== Macaca fascicularis EGM_10232, Ribosomal protein S7 domain-containing protein ==

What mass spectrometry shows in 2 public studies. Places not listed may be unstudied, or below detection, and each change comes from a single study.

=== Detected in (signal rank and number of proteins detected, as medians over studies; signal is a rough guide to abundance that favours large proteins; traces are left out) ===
liver — rank 620 of 4300 (1 study)
spinal cord — rank 1700 of 5200 (1 study)
cerebral cortex — rank 1900 of 5300 (1 study)